# Homo sapiens SHANK3 (SH3 and multiple ankyrin repeat domains protein 3)

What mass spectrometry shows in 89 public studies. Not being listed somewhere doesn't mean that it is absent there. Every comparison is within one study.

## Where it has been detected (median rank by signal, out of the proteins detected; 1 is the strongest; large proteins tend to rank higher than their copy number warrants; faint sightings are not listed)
prefrontal cortex; #420 of 8500 (1 study)
perirhinal cortex; #450 of 4900 (1 study)
CA1 region of hippocampus; #490 of 5300 (1 study)
dermal microvascular endothelial cells; #580 of 6500 (1 study)
entorhinal cortex; #520 of 4800 (1 study)
motor cortex; #420 of 3000 (1 study)
hippocampus; #610 of 4200 (3 studies, 480 to 860)
white matter; #810 of 6900 (1 study)
spleen; #630 of 3200 (1 study)
liver sinusoidal endothelial cells; #1100 of 6800 (1 study)
lung endothelial cells; #1500 of 8500 (1 study)
saliva; #510 of 1000 (1 study)
temporal cortex; #1100 of 4800 (2 studies, 1000 to 1200)
kidney endothelial cells; #1500 of 8500 (1 study)
cerebral cortex; #1300 of 5500 (5 studies, 710 to 3000)
brain endothelial cells; #1700 of 8500 (1 study)
cardiac endothelial cells; #1700 of 8400 (1 study)
endothelial colony forming cells; #1700 of 8300 (1 study)
lung microvascular endothelial cells; #1300 of 4600 (1 study)
aortic endothelial cells; #1500 of 6100 (2 studies, 1300 to 1800)
middle temporal gyrus; #1200 of 3200 (1 study)
temporal lobe; #1400 of 3800 (1 study)
liver endothelial cells; #2100 of 8400 (1 study)
brain microvascular endothelial cells; #1800 of 6500 (2 studies, 1300 to 2300)
sensorimotor cortex; #1300 of 3200 (1 study)
blood outgrowth endothelial cells; #2100 of 8300 (1 study)
occipital cortex; #1500 of 3800 (1 study)
dermal lymphatic endothelial cells; #1700 of 4600 (1 study)
frontal cortex; #1500 of 3500 (4 studies, 390 to 2100)
EA.hy926 cells; #2200 of 7900 (2 studies, 1600 to 2900)
coronary artery endothelial cells; #1700 of 4700 (3 studies, 1400 to 2300)
HUVEC; #2300 of 7500 (4 studies, 1600 to 5800)
endothelial cells; #1800 of 4300 (1 study)
parietal cortex; #1700 of 3700 (1 study)
pheochromocytoma cells; #1700 of 3600 (1 study)
Kasumi-1 cells; #2000 of 4200 (1 study)
glomerulus; #1700 of 2900 (2 studies, 1200 to 2200)
umbilical vein endothelial cells; #2600 of 5900 (3 studies, 2000 to 3000)
cerebellum; #2200 of 3800 (2 studies, 1900 to 2400)
brain; #2500 of 4700 (5 studies, 1400 to 3900)
internal thoracic artery endothelial cells; #2000 of 3000 (1 study)
kidney; #2000 of 3000 (1 study)
iPSC-derived endothelial cells; #3100 of 6700 (1 study)
dentate gyrus; #2800 of 4900 (1 study)
subcutaneous adipose tissue; #2800 of 4800 (2 studies, 2300 to 3200)
lentoid bodies; #3700 of 8700 (1 study)
CD34+ hematopoietic stem/progenitor cells; #3400 of 7000 (1 study)
placenta barrier model; #3500 of 7000 (1 study)
MEG-01 cells; #3700 of 7300 (2 studies, 3400 to 4000)
kidney tubulointerstitium; #3700 of 6800 (1 study)
kidney tubules; #3200 of 5000 (1 study)
KBM-7 cells; #4000 of 7500 (1 study)
colorectal tumor; #4800 of 10000 (1 study)
SET-2 cells; #3700 of 5900 (1 study)
kidney cortex; #3800 of 6200 (1 study)
mobilized peripheral blood CD34+ cells; #4700 of 8300 (1 study)
T-ALL cells; #4600 of 7500 (1 study)
liver; #4600 of 7500 (2 studies, 4200 to 5100)
thoracic aorta; #4600 of 6800 (1 study)
synovial membrane; #4800 of 7000 (1 study)

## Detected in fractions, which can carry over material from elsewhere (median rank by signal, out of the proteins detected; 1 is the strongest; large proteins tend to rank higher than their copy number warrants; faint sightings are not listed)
angular gyrus, sarkosyl-insoluble fraction; #72 of 7500 (1 study)
caudate nucleus, extracellular vesicles; #74 of 840 (1 study)
cerebral cortex, insoluble fraction; #140 of 1200 (1 study)
brain, sarkosyl-insoluble fraction; #260 of 2500 (1 study)
cerebral cortex, synaptoneurosomes; #400 of 5400 (1 study)
cerebral cortex, sarkosyl-insoluble fraction; #270 of 1800 (1 study)
hippocampus, extracellular vesicles; #200 of 870 (1 study)
cerebral cortex, microvessels; #950 of 6100 (1 study)
hippocampus, lysis buffer extract; #1100 of 4300 (1 study)
angular gyrus, Sarkosyl-soluble fraction; #1200 of 4000 (1 study)

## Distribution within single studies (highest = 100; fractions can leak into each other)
liver sinusoidal endothelial cells 100, Kupffer cells 15
COG-LL-355h cells 100, NALL-1 cells 98, SUP-B15 cells 80, RPMI-8402 cells 76, down to KOPN-8 cells 8

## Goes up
human hiPSC-derived Ngn2-induced neurons vs human hiPSCs | Ngn2-induced neurons (18 days) vs hiPSCs | 2.9-fold (n=2)
H9 human embryonic stem cells differentiating into induced neurons by NGN2 induction | day 1 vs day 0 of neuronal differentiation | 1.6-fold (n=2)
H9 human embryonic stem cells differentiating into induced neurons by NGN2 induction | day 2 vs day 0 of neuronal differentiation | 3.3-fold (n=2)
H9 human embryonic stem cells differentiating into induced neurons by NGN2 induction | day 4 vs day 0 of neuronal differentiation | 5-fold (n=2)
H9 human embryonic stem cells differentiating into induced neurons by NGN2 induction | day 6 vs day 0 of neuronal differentiation | 8.1-fold (n=2); this study has 3 more such comparisons
human iPSC-derived cells carrying doxycycline-inducible NGN2, cultured feeder-free | day 14 of neuronal induction vs undifferentiated iPSCs | 12-fold (n=3)
human KOLF2.1J iPSCs differentiated into neurons in culture | day 28 of neuronal differentiation vs undifferentiated iPSCs | 2.2-fold (n=5)
human MEG-01 megakaryoblastic cells | wild-type FLI1 overexpression vs empty vector | 1.7-fold (n=4)
bioprinted 3D vascularized placenta barrier tissue models made from primary human trophoblasts and stroma cells | late-stage vs early-stage model | 2.6-fold (n=3)
human U251 glioblastoma cells under continuous temozolomide treatment | temozolomide for 6 days vs untreated | 1.7-fold (n=5)
human U251 glioblastoma cells under continuous temozolomide treatment | temozolomide for 10 days vs untreated | 1.5-fold (n=5)
human umbilical vein endothelial cells (HUVEC) cultured under flow or static conditions | laminar shear stress vs static | 1.6-fold (n=4)
human umbilical vein endothelial cells (HUVEC) cultured under flow or static conditions | laminar vs oscillatory shear stress | 1.7-fold (n=4)

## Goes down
surgically resected breast tissue from patients with triple-negative breast cancer | triple-negative breast tumor vs matched adjacent non-tumor tissue | 1.7-fold (n=9)
cultured human cells | covalent PIN1 inhibitor CL41 vs DMSO | 1.3-fold (n=2)
human iPSC-derived (KOLF2.1J) neurons differentiated for 21 days | HSV-1 (MOI 1, 5 days) vs mock infection | 1.6-fold (n=3)
lung tissue of non-small cell lung cancer patients | lung tumor vs normal tumor-adjacent tissue | 2.6-fold (n=25)
laser-microdissected grey matter of temporal cortex from human post-mortem brain | semantic dementia vs non-demented controls | 2-fold (n=22)

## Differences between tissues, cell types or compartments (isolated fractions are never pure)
laser-capture microdissected formalin-fixed lung tissue from humans | fibroblastic foci vs IPF alveoli | 5.2-fold lower (n=12)
Homo sapiens | immortalized HCMEC/D3 cells vs primary HBMVEC | 11-fold lower (n=3)
Homo sapiens | HUVECs vs iPSCs | 7.3-fold higher (n=3)

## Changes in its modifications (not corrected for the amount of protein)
S1240 phosphorylation (Q9BYB0): human BT-474 cells | 10% serum (10 min) vs untreated | 5.2-fold higher (n=4)
S1240 phosphorylation (Q9BYB0): human cardiac myocytes (HCM) in culture | 10% serum (10 min) vs untreated | 10-fold higher (n=4)
S1240 phosphorylation (Q9BYB0): human HepG2 cells | 10% serum (10 min) vs untreated | 4.9-fold higher (n=4)
S1240 phosphorylation (Q9BYB0): human ML-1 cells | 10% serum (10 min) vs untreated | 6-fold higher (n=4)
S1585 phosphorylation (Q9BYB0): human BT-474 cells | 10% serum (10 min) vs untreated | 4.9-fold lower (n=4)
S1585 phosphorylation (Q9BYB0): human ML-1 cells | 10% serum (10 min) vs untreated | 4.9-fold lower (n=4)
S1614 phosphorylation (Q9BYB0): human cardiac myocytes (HCM) in culture | 10% serum (10 min) vs untreated | 12-fold higher (n=4)
S558 phosphorylation (Q9BYB0): human cardiac myocytes (HCM) in culture | 10% serum (10 min) vs untreated | 1.8-fold higher (n=4)
T1309 phosphorylation (Q9BYB0): human cardiac myocytes (HCM) in culture | 10% serum (10 min) vs untreated | 2.1-fold lower (n=4)
T988 phosphorylation (Q9BYB0): washed blood platelets from healthy adult volunteers | CRP-XL (10 µg/ml, 5 min) vs resting | 1.5-fold lower (n=5)